## Exocyst complex component Sec8 (SEC8), Candida albicans

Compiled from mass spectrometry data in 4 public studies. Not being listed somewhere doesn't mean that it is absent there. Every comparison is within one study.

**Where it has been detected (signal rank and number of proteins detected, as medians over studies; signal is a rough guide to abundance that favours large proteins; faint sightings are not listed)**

cultured cells | no. 1800 of 3600 (3 studies, 1700 to 2200)
bone marrow-derived macrophages (Mus musculus with Candida albicans) | no. 4100 of 9300 (1 study)

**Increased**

Spider medium vs YNB minimal medium, in Candida albicans SC5314 cells: 2.3-fold (n=4)